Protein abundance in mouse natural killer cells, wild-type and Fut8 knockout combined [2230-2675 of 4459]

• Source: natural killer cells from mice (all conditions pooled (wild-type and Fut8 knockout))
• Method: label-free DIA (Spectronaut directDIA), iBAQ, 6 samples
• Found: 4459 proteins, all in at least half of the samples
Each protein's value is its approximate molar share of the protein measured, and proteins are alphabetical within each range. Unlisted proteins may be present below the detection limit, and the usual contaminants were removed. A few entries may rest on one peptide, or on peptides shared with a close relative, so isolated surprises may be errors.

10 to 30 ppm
9930111J21Rik1; Aatf; Abcb1a; Abcb7; Abcf3; Abhd16a; Acox3; Acp6; Aida; Aim2; Akap8; Akr1e2; Alkbh5.
Aoah; Ap1s2; Ap3d1; Apaf1; Arap1; Arfgap1; Arfgef1; Arfgef3; Armc1; Atp2b4; Atp6v0a2; Bag5; Bicd2.
Bms1; Bst2; C1galt1; Cbr1; Ccdc86; Ccdc9; Ccdc93; Ccm2; Ccny; Ccr2; Ccr5; Cd7; Cd84.
Cdc123; Cdc16; Cdc40; Cdc42se1; Cdk5; Cdkn2aip; Cenpv; Cep55; Cert1; Cfap20; Cfap418; Chn2; Ciao2a.
Ciao2b; Ckb; Cks2; Clptm1; Cmc2; Cnot7; Cnpy3; Coasy; Commd4; Commd6; Comtd1; Cox15; Cox20.
Cpsf1; Crnkl1; Ctdp1; Ctnna1; Ctsz; Cul4a; Cul5; D8Ertd738e; Dcaf13; Dcaf7; Dck; Dcun1d5; Dda1.
Ddx27; Ddx56; Dffa; Dgkz; Dhcr24; Dhx36; Dipk2a; Dis3l2; Dnaja3; Dnajb4; Dnajc10; Dnajc11; Dnmt3a.
Dock11; Dohh; Dok1; Dpp7; Dpp9; Dpy30; Dus3l; Ebag9; Eef2k; Eefsec; Efl1; Eif1ad; Eipr1.
Enpp4; Ensa; Eomes; Epdr1; Ethe1; Exoc5; Exoc8; Fbxo22; Fbxo7; Fgl2; Fhod1; Fkbp15; Fmc1.
Frmd8; Fubp1; Fxn; Fxr2; Gadd45gip1; Galnt2; Galnt3; Gbp3; Gclm; Get4; Ghitm; Gmpr2; Gnl2.
Golga5; Golph3; Gpkow; Gpn1; Gpsm3; Grwd1; Gtf2a1; Gtf2e1; Gys1; H2-M3; Hacd2; Heatr1; Heatr3.
Hemgn; Herc4; Hikeshi; Hint3; Hip1; Hook3; Hsd17b11; Hsdl2; Il18r1; Il4r; Ilkap; Inpp4b; Inpp5k.
Irf2bp2; Irf2bpl; Irf8; Isy1; Itga5; Itpr3; Ivd; Jak3; Kat7; Kcmf1; Keap1; Kiaa2013; Kit.
Klra3; Lactb; Larp4b; Las1l; Ldah; Leprot; Lipa; Lrp10; Lrrc20; Lsm1; Ltb4r; Map2k3; Map2k4.
Map4k1; Mapk9; Mapkapk3; Mecp2; Mitd1; Mlf2; Mmgt1; Mms19; Mob3a; Mrpl1; Mrpl24; Mrpl27; Mrpl34.
Mrpl38; Mrpl43; Mrpl47; Mrps15; Mrps26; Mrps5; mt-Nd3; Mta1; Mtmr12; Mtx2; Mvb12a; Myo1c; Myo9b.
Nab2; Nagpa; Ncdn; Ndufaf2; Ndufaf7; Nek2; Nelfb; Nelfe; Nemf; Nenf; Nfatc2; Nfatc2ip; Nfil3.
Nfkbib; Nfs1; Ngdn; Nif3l1; Nit1; Nle1; Nob1; Nol6; Nsa2; Nsmaf; Nsmce3; Nudcd3; Nup188.
Nup214; Nxt1; Odr4; Ovca2; Oxsm; MLV-related proviral Env polyprotein (P10404); P4ha1; Paf1; Pafah1b3; Paip2; Pak1ip1; Pam16; Pank2.
Parp10; Parp14; Parp3; Pbk; Pcyox1; Pdhx; Pdk1; Pex14; Phc2; Pi4k2a; Pi4ka; Pigt; Pip4p2.
Pla2g15; Pnpt1; Pola1; Pola2; Poldip2; Polr1d; Polr1f; Polr2i; Pon3; Ppan; Ppcs; Ppie; Ppil2.
Ppox; Ppp2r5c; Ppp2r5e; Ppp3ca; Prcp; Prdx4; Prim1; Prim2; Prkar2b; Prkcb; Prpf38b; Prpf39; Psmd10.
Ptgr1; Ptpn23; Ptpn9; Ptpra; Pwp2; Pygl; Transmembrane protein C16orf54 homolog (Q8C708); UPF0235 protein C15orf40 homolog (Q9CRC3); Qrich1; Qtrt1; Rab24; Rab3gap1; Rabgef1.
Ramac; Rars2; Rbm10; Rbm28; Rbm5; Rchy1; Retreg3; Rhoc; Rida; Rmdn1; Rnf2; Rpf1; Rpp30.
Rras; Rrp1b; Rrp7a; Rtf1; Rwdd4; S100a1; Saal1; Sap30bp; Scpep1; Sdhd; Sec24a; Sec24d; Sel1l.
Selenbp1; Selenos; Senp3; Serinc1; Serinc3; Serpina3f; Setd3; Sh2d3c; Sirt7; Skap2; Skic3; Slc25a10; Slc25a13.
Slc25a22; Slc35a4; Slc66a3; Slc7a6; Smyd3; Smyd5; Snap29; Snx27; Spg21; Spryd4; Spryd7; Sptlc1; Sptlc2.
Srsf9; St3gal6; Stag2; Strn3; Strn4; Sts; Stx18; Stxbp3; Styk1; Sult2b1; Sumf2; Supv3l1; Surf6.
Tab1; Tapbpl; Tars2; Tbc1d13; Tbc1d2b; Tbc1d9b; Tbcel; Tbx21; Tex264; Tf; Tfb1m; Tfip11; Thoc1.
Thoc2; Thoc3; Thoc7; Tigar; Timm29; Timm8a1; Tmem119; Tmem154; Tmem176b; Tmem214; Tmem230; Tmem9b; Tmppe.
Tnfrsf1b; Top3b; Tor3a; Trappc8; Trip13; Trir; Trmt10c; Trmt5; Trp53rka; Ttc39b; Txlna; Txnip; Ube2b.
Ube2f; Ube2g1; Ubfd1; Ubp1; Ubqln4; Ubr4; Ubr7; Ubxn6; Uprt; Use1; Usp9x; Utp20; Utp3.
Uxt; Vipas39; Vkorc1l1; Vps26c; Vps33b; Vps37b; Vps39; Vps51; Vrk2; Wdr3; Wdr4; Wdr74; Wdr75.
Wrnip1; Xab2; Xaf1; Yipf3; Yme1l1; Ypel5; Ythdf3; Zc3h11a; Zc3h14; Zcchc8; Zdhhc20; Zfp300; Zfp36l2.
Zfr; Znf22; Znf622; Zw10.